**Gossypium hirsutum LOC107948130 (Nicotinate N-methyltransferase 1)**

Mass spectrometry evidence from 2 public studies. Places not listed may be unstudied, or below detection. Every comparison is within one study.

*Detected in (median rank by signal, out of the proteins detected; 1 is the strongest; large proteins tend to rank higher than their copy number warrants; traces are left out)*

* pollen, uninucleate microspore stage | no. 340 of 4400 (1 study)
* mature pollen | no. 420 of 4400 (1 study)
* pollen, binucleate microspore stage | no. 620 of 4500 (1 study)
* pollen, tetrad stage | no. 680 of 4400 (1 study)
* pollen | no. 540 of 810 (1 study)
* anther | no. 1200 of 3100 (1 study)
* leaf | no. 1400 of 3000 (1 study)